DNA polymerase delta catalytic subunit (Pold1) in Mus musculus [P52431]

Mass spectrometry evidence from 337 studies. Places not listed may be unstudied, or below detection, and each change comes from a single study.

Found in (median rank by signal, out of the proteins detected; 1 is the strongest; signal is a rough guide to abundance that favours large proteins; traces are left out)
• activated CD4+ T cells  rank 250 of 4600 (2 studies, 240 to 260)
• spermatocytes  rank 440 of 7000 (1 study)
• embryo head  rank 480 of 7400 (1 study)
• activated splenocytes  rank 420 of 5000 (1 study)
• lymph node T cells  rank 500 of 7000 (1 study)
• spermatogonia  rank 470 of 5900 (2 studies, 250 to 690)
• MH22a cells  rank 490 of 6300 (1 study)
• retinal progenitor cells  rank 470 of 4700 (1 study)
• bone marrow pro/pre-B cells  rank 450 of 4200 (1 study)
• head  rank 550 of 5800 (1 study)
• blood progenitor cells  rank 680 of 8300 (1 study)
• Pfa1 cells  rank 480 of 4100 (1 study)
• spleen B cells  rank 590 of 5900 (2 studies, 540 to 640)
• dendritic cells  rank 180 of 560 (1 study)
• B cells  rank 620 of 6000 (3 studies, 180 to 1300)
• gastruloids  rank 570 of 5000 (1 study)
• cytotoxic T cells  rank 670 of 6600 (5 studies, 650 to 1200)
• somites  rank 740 of 7500 (1 study)
• Th2 cells  rank 740 of 7200 (2 studies, 670 to 800)
• LLC cells  rank 650 of 5500 (1 study)
• neocortex  rank 630 of 5100 (1 study)
• anterior presomitic mesoderm  rank 780 of 7500 (1 study)
• induced regulatory T cells  rank 580 of 3800 (1 study)
• activated B cells  rank 890 of 7800 (2 studies, 880 to 900)
• T-cell blasts  rank 660 of 4100 (1 study)
• posterior presomitic mesoderm  rank 890 of 7400 (1 study)
• AML cells  rank 780 of 5600 (1 study)
• preCFU-E bone marrow progenitors  rank 720 of 4400 (1 study)
• preMegE bone marrow progenitors  rank 720 of 4200 (1 study)
• muscle satellite cells  rank 600 of 2700 (1 study)
• T cells  rank 920 of 6100 (3 studies, 470 to 2800)
• N9 microglia  rank 970 of 6300 (1 study)
• NSC-34 cells  rank 970 of 6300 (1 study)
• immortalized macrophages  rank 860 of 4900 (1 study)
• Th17 cells  rank 830 of 4600 (2 studies, 570 to 1100)
• B16-F10 cells  rank 1100 of 7400 (1 study)
• E0771 cells  rank 960 of 6000 (1 study)
• Ba/F3 cells  rank 880 of 4900 (3 studies, 810 to 930)
• naive CD4+ T cells  rank 870 of 4200 (2 studies, 800 to 930)
• embryo  rank 1000 of 5400 (2 studies, 500 to 1500)
• bone marrow monocytes  rank 900 of 4100 (1 study)
• spinal cord neural stem cells  rank 1000 of 5400 (1 study)
• B16 cells  rank 1100 of 5600 (1 study)
• ML-1 cells  rank 1300 of 7000 (1 study)
• lineage-negative bone marrow cells  rank 1000 of 4000 (1 study)
• CD4+ T cells  rank 1400 of 7100 (7 studies, 580 to 2800)
• bone marrow inflammatory monocytes  rank 1400 of 6700 (1 study)
• thymus  rank 1500 of 7800 (3 studies, 580 to 1700)
• pluripotent stem cells  rank 1500 of 7000 (1 study)
• testis  rank 1400 of 6600 (6 studies, 930 to 4700)
• lung tumor  rank 1300 of 5000 (2 studies, 500 to 2100)
• embryonic stem cells  rank 1300 of 5000 (25 studies, middle half 1000 to 1700)
• embryonic cerebral cortex  rank 1500 of 6200 (2 studies, 1100 to 1800)
• CD8+ T cells  rank 1600 of 6500 (15 studies, middle half 810 to 1800)
• tail tendon  rank 930 of 2300 (1 study)
• neural progenitor cells  rank 1300 of 4600 (2 studies, 1000 to 1600)
• γδT17 cells  rank 1500 of 6100 (1 study)
• MIN6 cells  rank 1500 of 5600 (2 studies, 1300 to 1700)
• hematopoietic progenitor cells  rank 1600 of 6600 (1 study)
• MutuDC cells  rank 1600 of 6400 (1 study)
• leukemia stem cells  rank 1600 of 6100 (2 studies)
• RAW264.7 cells  rank 1500 of 5300 (3 studies, 1500 to 2200)
• neuroblastoma tumor  rank 1900 of 8200 (2 studies, 1600 to 2200)
• kidney medullary cells  rank 1400 of 4200 (1 study)
• ovary  rank 1800 of 6900 (2 studies)
• ileum  rank 1700 of 6100 (1 study)
• intestinal organoids  rank 1600 of 5300 (2 studies, 1500 to 1700)
• BMA3.1A7 cells  rank 1700 of 5500 (1 study)
• CGR8 cells  rank 1700 of 6000 (1 study)
• preosteoclasts  rank 1700 of 5600 (1 study)
• spleen T cells  rank 1300 of 3300 (1 study)
• KPK cells  rank 1400 of 3700 (1 study)
• natural killer cells  rank 1600 of 4600 (2 studies, 1500 to 1800)
• spleen  rank 1900 of 6600 (11 studies, middle half 1400 to 2200)
• intestinal crypts  rank 1500 of 3800 (2 studies, 980 to 2000)
• mIMCD-3 cells  rank 1700 of 5100 (2 studies, 1400 to 2000)
• spinal cord macrophages  rank 2200 of 8400 (1 study)
• blood basophils  rank 1500 of 3700 (1 study)
• fibroblasts  rank 2000 of 6400 (2 studies, 1600 to 2300)
• IMG microglial cells  rank 2200 of 7700 (2 studies, 1800 to 2600)
• activated T cells  rank 1200 of 2300 (1 study)
• oocytes  rank 1700 of 4700 (2 studies, 1300 to 2200)
• blastocyst  rank 1800 of 5100 (2 studies, 1700 to 1900)
• pancreatic cancer organoids  rank 1800 of 5100 (1 study)
• proximal colon  rank 2000 of 5900 (1 study)
• jejunum  rank 2100 of 6700 (2 studies, 1900 to 2400)
• cardiac outflow tract  rank 2100 of 6200 (1 study)
• pre-B cells  rank 1400 of 3000 (2 studies, 940 to 1900)
• distal colon  rank 2000 of 6000 (1 study)
• Hoxb8-FL cells  rank 1300 of 2600 (1 study)
• round spermatids  rank 2100 of 6100 (2 studies, 1200 to 2900)
• NIH-3T3 cells  rank 2000 of 5700 (5 studies, 1800 to 2900)
• bone marrow  rank 1800 of 4400 (4 studies, 1200 to 2200)
• MII oocytes  rank 2000 of 5200 (2 studies, 1700 to 2300)
• bone marrow-derived macrophages  rank 2200 of 6300 (6 studies, 1200 to 3600)
• pancreatic epithelial cells  rank 2100 of 5400 (1 study)
• marginal zone B cells  rank 2000 of 4900 (1 study)
• splenic marginal zone B cells  rank 2000 of 4900 (1 study)
• late 1-cell embryo  rank 2000 of 5200 (2 studies, 1500 to 2600)
• J774A.1 cells  rank 2200 of 5900 (1 study)
• lung adenocarcinoma cells  rank 2100 of 5500 (1 study)
• neural stem cells  rank 1800 of 4000 (3 studies, 750 to 2500)
• naive CD8+ T cells  rank 2000 of 4700 (2 studies, 1900 to 2100)
• Hepa 1-6 cells  rank 2500 of 7800 (1 study)
• embryonic fibroblasts  rank 2300 of 6400 (18 studies, middle half 1800 to 2700)
• neural retina  rank 2300 of 6200 (2 studies, 1800 to 2900)
• glomeruli  rank 2900 of 9700 (1 study)
• colon epithelial cells  rank 2200 of 5800 (4 studies, 1200 to 2500)
• blood myeloid cells  rank 2300 of 6000 (1 study)
• forearm bone  rank 2400 of 6400 (1 study)
• hepatoma cells  rank 2800 of 8600 (1 study)
• colon (Mus musculus with Citrobacter rodentium)  rank 2100 of 4700 (1 study)
• hepatocytes  rank 2600 of 7700 (2 studies, 1400 to 3900)
• inhibitory forebrain neurons  rank 1900 of 3800 (1 study)
• AML12 cells  rank 1900 of 4100 (3 studies, 1800 to 2100)
• bone marrow neutrophils  rank 2000 of 4100 (2 studies, 1900 to 2000)
• pelvis  rank 2400 of 6100 (1 study)
• primary myoblasts  rank 2400 of 6000 (1 study)
• KP-1 cells  rank 1800 of 3600 (1 study)
• Hoxb8 progenitor cells  rank 2100 of 4800 (1 study)
• immortalized bone marrow-derived macrophages  rank 2200 of 5100 (3 studies, 1000 to 2300)
• calvaria  rank 2100 of 4600 (1 study)
• femur  rank 2500 of 6200 (1 study)
• cortical astrocytes  rank 2500 of 6500 (1 study)
• Neuro-2a cells  rank 2700 of 7200 (2 studies, 1900 to 3500)
• muscle stem cells  rank 2400 of 5900 (2 studies, 1900 to 3000)
• colon  rank 2900 of 7500 (5 studies, 1500 to 4200)
• BV-2 cells  rank 2600 of 6200 (3 studies, 2200 to 3200)
• small intestine epithelium  rank 2200 of 4200 (2 studies, 1800 to 2500)
• cortical thymic epithelial cells  rank 1800 of 2900 (1 study)
• liver endothelial cells  rank 2200 of 4100 (1 study)
• GT1-7 cells  rank 2100 of 3700 (1 study)
• C2C12 cells  rank 2700 of 6100 (2 studies, 2500 to 2800)
• cortical GFP-negative cells  rank 2400 of 4700 (1 study)
• microglia  rank 2900 of 6700 (6 studies, 2500 to 3600)
• MEF cells  rank 2500 of 5100 (1 study)
• pancreatic cancer cells  rank 3000 of 7100 (1 study)
• late 2-cell embryo  rank 2600 of 5200 (2 studies, 2000 to 3200)
• colon epithelium (Mus musculus with Citrobacter rodentium)  rank 2900 of 6300 (1 study)
• mini-oocytes  rank 2800 of 6000 (1 study)
• back skin  rank 2200 of 3600 (1 study)
• CLU177 cells  rank 2400 of 4100 (1 study)
• LM3 cells  rank 2900 of 5800 (1 study)
• full-grown oocytes  rank 2400 of 3800 (2 studies, 2200 to 2600)
• liver sinusoidal endothelial cells  rank 3100 of 6500 (1 study)
• peritoneal exudate cells  rank 2700 of 4700 (1 study)
• kidney  rank 3400 of 7500 (4 studies, 2500 to 4500)
• peritoneal mast cells  rank 2700 of 4700 (1 study)
• lung neutrophils  rank 2500 of 4200 (1 study)
• retina  rank 2700 of 4800 (7 studies, 980 to 4100)
• forepaw  rank 2300 of 3500 (1 study)
• macrophages  rank 2900 of 5500 (2 studies, 2900 to 3000)
• brain endothelial cells  rank 3300 of 6400 (2 studies, 2500 to 4200)
• mast cells  rank 3400 of 6600 (1 study)
• fetal liver HSPCs  rank 2600 of 3800 (1 study)
• bEnd.3 cells  rank 3100 of 5300 (2 studies, 3000 to 3200)
• cortical neurons (Mus musculus with West Nile virus)  rank 2900 of 4800 (1 study)
• spinal cord stem cell cultures  rank 3000 of 4900 (1 study)
• intestinal epithelial cells  rank 3700 of 7300 (1 study)
• peritoneal macrophages  rank 3600 of 6800 (1 study)
• alveolar macrophages  rank 2800 of 4000 (1 study)
• cecum  rank 2900 of 4200 (1 study)
• primary neurons  rank 4200 of 9200 (1 study)
• intestine  rank 3500 of 6200 (2 studies, 2700 to 4400)
• paw skin  rank 3800 of 6900 (2 studies, 3400 to 4200)
• pancreas  rank 3300 of 5300 (2 studies, 1700 to 4900)
• liver  rank 3900 of 7400 (9 studies, middle half 3600 to 5000)
• cortical neurons  rank 3500 of 5500 (3 studies, 2100 to 5200)
• midbrain  rank 3300 of 5100 (1 study)
• tenocytes  rank 3700 of 6200 (1 study)
• lung  rank 4300 of 8200 (6 studies, 3500 to 5700)
• forebrain  rank 4100 of 7600 (1 study)
• stomach  rank 4300 of 7700 (3 studies, 3900 to 4900)
• small intestine  rank 3800 of 6000 (2 studies, 3000 to 4500)
• brain  rank 4900 of 9400 (3 studies, 3000 to 5100)
• brown adipose tissue  rank 3700 of 5300 (1 study)
• small cell lung cancer cells  rank 3800 of 5700 (1 study)
• large intestine  rank 4400 of 7300 (1 study)
• cancer-associated fibroblasts  rank 3800 of 5500 (1 study)
• pancreatic islets  rank 4700 of 8500 (2 studies, 4100 to 5400)
• splenic red pulp macrophages  rank 4100 of 6400 (1 study)
• heart  rank 4200 of 6500 (3 studies, 3200 to 4600)
• diaphragm  rank 4100 of 6100 (1 study)
• podocytes  rank 4900 of 7400 (1 study)
• striatum  rank 5100 of 7700 (2 studies, 4300 to 6000)
• thoracic aorta  rank 5200 of 7900 (1 study)
• visceral adipose tissue  rank 5900 of 8700 (1 study)
• kidney glomerulus  rank 6000 of 8800 (1 study)

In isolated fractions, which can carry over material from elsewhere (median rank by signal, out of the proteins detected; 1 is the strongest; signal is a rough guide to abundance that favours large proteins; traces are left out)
• brain endothelial cells, extracellular vesicles  rank 170 of 4900 (1 study)
• epiblast stem cells, chromatin  rank 380 of 4000 (1 study)
• early differentiated embryonic stem cells, chromatin  rank 400 of 4200 (1 study)
• retina outer nuclear layer, outer nuclear layer  rank 490 of 3200 (1 study)
• retina photoreceptor segments, photoreceptor segments  rank 490 of 3000 (1 study)
• embryonic stem cells, chromatin  rank 610 of 3500 (3 studies, 300 to 710)
• embryonic stem cells, nucleus  rank 720 of 4200 (1 study)
• bone marrow, cytoplasm  rank 1000 of 7300 (1 study)
• T-cell blasts, exosomes  rank 800 of 3500 (1 study)
• mesothelial cells, cytosol  rank 890 of 4200 (1 study)
• T-cell blasts, T-cell immunological synaptosomes  rank 820 of 3300 (1 study)
• embryonic stem cells, cytosol  rank 950 of 3300 (1 study)
• stem cells, chromatin  rank 1200 of 4600 (1 study)
• bone marrow, membranes  rank 2200 of 8900 (1 study)

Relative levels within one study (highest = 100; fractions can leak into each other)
• thymus 100, spleen 54, lung 5
• blastocyst 100, MII oocytes 56, late 1-cell embryo 49, morula 44, down to 4-cell embryo 30
• microglia 100, BV-2 cells 65, cultured microglia 13
• cerebellum 100, cerebral cortex 42
• bone marrow 100, spleen 74, small intestine 68, large intestine 34, down to liver 16
• paw skin 100, dorsal root ganglion 39, dorsal spinal cord 37, sciatic nerve 36
• fractions of neural stem cells: cytosol 100, whole 69, nucleus 49
• cerebellum 100, olfactory bulb 68, frontal cortex 57, striatum 48, down to septum 41
• fractions of 4T1 cells: small extracellular vesicles 100, large extracellular vesicles 75, 2800 g pellet 65, blebbisomes 36

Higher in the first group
• blastocyst vs full-grown oocyte — blastocysts from C57BL/6J female x PWK/PhJ male mice, cultured in vitro from 8-cell embryos vs full-grown oocytes of C57BL/6J female mice — 2.5× (n=2)
• high-fat diet vs normal chow diet — interscapular brown adipose tissue of mice — 1.3× (n=4)
• T-cadherin siRNA vs control siRNA — C2C12 mouse myotubes — 1.5× (n=4)
• CD3/CD28 stimulation for 48 h vs not stimulated, Foxk1 knockout — CD8+ T cells from wild-type mice — 2.4× (n=4)
• DSS colitis day 80 vs healthy — decellularized extracellular matrix of colon from mice — 1.6× (n=5)
• 72 h of epiblast-like cell induction vs untreated — mouse embryonic stem cells (E14TG2a) differentiated towards epiblast-like cells — 1.7× (n=4)
• 2i + LIF medium vs serum + LIF medium — chromatin purified by SPACE from 46C mouse embryonic stem cells — 2.2× (n=2)
• hypoxia (2% O2, 7 days) vs normoxia (20% O2) — mouse E14 embryonic stem cells cultured without feeders — 1.8× (n=2)
• CDAHFD vs regular chow — liver of mice — 1.6× (n=6)
• CCl4 vs olive oil control — liver of male C57BL/6 mice — 1.7× (n=3)
• C26 tumour-bearing cachexia vs PBS control, both vehicle-treated — liver of adult male CD2F1 mice — quantified only in cachexia vehicle (n=4)
• APP NL-G-F knock-in vs wild type, 12 months old — CD11b-positive microglia isolated from cerebrum of mice — 1.6× (n=3)
• 24 h activation with anti-CD3/CD28 vs resting, young mice — naive CD4+ T cells purified from spleens of mice — 3.7× (n=3)
• cerulein-induced acute pancreatitis vs sham — pancreas of mice — 1.6× (n=6)

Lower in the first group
• Compound 27 Elovl1 inhibitor (5 days) vs vehicle — cytoplasmic fraction of bone marrow cells from INR leukemic mice co-cultured with bone marrow endothelial cells — 1.8× (n=3)
• 4 weeks vs 1 week of age — brain of C57BL/6J mice — 1.8× (n=9)
• 24 h starvation vs untreated — cultured Kras-driven mouse cancer cells (PMXS vector control line) — 1.5× (n=3)
• CD3/CD28 activation for 24 h vs non-stimulated, empty vector — primary CD4+ T cells from mice transduced with an empty vector — 1.8× (n=4)
• CD3/CD28 activation for 48 h vs non-stimulated, empty vector — primary CD4+ T cells from mice transduced with an empty vector — 1.9× (n=4)
• PD184352 (2 uM) vs no inhibitor, both GP33-stimulated for 24 h — CD8 T cells sorted from lymph nodes of P14 TCR-transgenic mice after in vitro peptide stimulation — 1.5× (n=3)
• CYLD-deficient vs wild-type, day 3 of reprogramming — mouse embryonic fibroblasts and early iPSC colonies during reprogramming with Yamanaka factors — 1.7× (n=3)
• serum/LIF steady state vs 2iL ground state — mouse E14Tg2a embryonic stem cells — 1.5× (n=3)
• 2iL to serum/LIF for 1 day vs 2iL — mouse E14Tg2a embryonic stem cells — 1.8× (n=3)
• 2iL to serum/LIF for 3 days vs 2iL — mouse E14Tg2a embryonic stem cells — 1.5× (n=3)
• Elp3 knockout vs control, both with 50 nM rapamycin — mouse EPP2 pancreatic cancer cells with doxycycline-induced Cas9 — 1.5× (n=5)
• 50 nM rapamycin (40 h) vs DMSO in Ctu1 knockout cells — mouse EPP2 pancreatic cancer cells with doxycycline-induced Cas9 — 1.5× (n=5)
• 6-AN/Cys@ZIF-8 (24 h) vs untreated — mouse Hepa1-6 hepatoma cells — 2.1× (n=4)
• day 4 neutrophils vs day 0 progenitors, control cells — neutrophils differentiated from mouse Hoxb8 cells for 4 days vs mouse Hoxb8 cell-derived progenitors, before differentiation — 2× (n=3)
• LPS (24 h) vs untreated, in wild type cells — immortalized adult-derived mouse microglial (IMG) cells — 1.5× (n=3)
• LPS (24 h) vs untreated, in Kdm5b knockout cells — immortalized adult-derived mouse microglial (IMG) cells — 1.5× (n=3)
• differentiated enterocyte-like state (Wnt inhibition with IWP-2) vs crypt-like state (Wnt stimulation with CHIR99021) — mini-gut organoids grown from mouse Lgr5+ intestinal stem cells in Matrigel — 1.8× (n=3)
• differentiated (Wnt inhibition, IWP-2) vs crypt-like (Wnt stimulation, CHIR99021) — mini-gut organoids grown in Matrigel from mouse Lgr5+ intestinal stem cells — 1.8× (n=3)
• 4 weeks vs 1 week of age — kidney of C57BL/6J mice — 2.6× (n=10)
• Slc33a1 knockout with empty vector vs Slc33a1 cDNA add-back — Slc33a1 knockout KPK mouse lung cancer cells — 1.4× (n=3)
• late 2-cell embryo vs late 1-cell embryo — mouse oocytes and preimplantation embryos — 1.5× (n=3)
• NPLC0393 vs no NPLC0393, both with CCl4 — liver of male C57BL/6 mice — 1.4× (n=3)
• 4 weeks vs 1 week of age — liver of C57BL/6J mice — 2.3× (n=10)
• Neisseria OMVs (50 µg/mL, 24 h) vs PBS — mouse macrophages in culture — 2.8× (n=3)
• poly(I:C) (10 µg/ml, 24 h) vs untrained — macrophages differentiated in culture from mouse Hoxb8 progenitors with M-CSF — 1.6× (n=4)
• IL-4 vs untreated — cultured primary mouse mast cells — 2× (n=4)
• IgE and IL-4 vs untreated — cultured primary mouse mast cells — 2.3× (n=4)
• IL-4 and IL-33 vs untreated — cultured primary mouse mast cells — 1.8× (n=4)
• IgE, IL-4 and IL-33 vs untreated — cultured primary mouse mast cells — 1.8× (n=4)
• osmotic stress (sucrose 450 mosm/L, 24 h) vs control medium, both mock transfected — mouse embryonic fibroblast (MEF) cells — 2.2× (n=5)
• osmotic stress (sucrose 450 mosm/L, 24 h) vs control medium, both Bpgm knockdown — mouse embryonic fibroblast (MEF) cells — 2.8× (n=5)
• bafilomycin A1 vs mock — MutuDC dendritic cell line from mouse — 1.8× (n=3)
• E15.5 vs E14 — neocortex lysate of CD-1 mice — 2.2× (n=3)
• P0 vs E17 — neocortex lysate of CD-1 mice — 3.3× (n=3)
• IFN-γ and LPS (24 h) vs untreated — mouse RAW264.7 macrophage cell line — 2.1× (n=3, technical repeats)
• zygotene vs leptotene spermatocytes — sorted male germ cells from mouse testis — 1.6× (n=3)
• cold (5 °C) vs thermoneutral (30 °C), 3 weeks — subcutaneous white adipose tissue of male C57BL/6J mice — 1.6× (n=5)

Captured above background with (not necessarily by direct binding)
• ATG7(2) pull-down vs empty vector pull-down — anti-FLAG pull-downs from Atg7 knockout mouse embryonic fibroblasts — 2.6× (n=3)
• TET1 pull-down from wild-type cells vs Tet1 knockout cells — anti-TET1 ChIP-MS pull-downs from mouse embryonic stem cells grown in serum plus LIF — quantified only in wild type (n=3)
• biotin added vs no biotin, after yeast cell uptake — streptavidin pull-downs from mouse MuTuDC dendritic cells expressing TurboID-IRAP — quantified only in with biotin (n=4)

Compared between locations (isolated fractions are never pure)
• cerebellum vs frontal cortex — Mus musculus — 1.7× higher (n=8)
• villi vs crypts, both pair-fed — Mus musculus — 2.9× lower (n=7)
• nucleus vs cytosol — mouse neural stem cells — 1.9× lower (n=4)
• exosomes vs parental cell lysate — Mus musculus T-cell blasts — 6.5× lower (n=3)
• TIS vs parental cell lysate — Mus musculus T-cell blasts — 4.6× lower (n=3)
• thymus vs spleen — Mus musculus — 1.6× higher (n=3)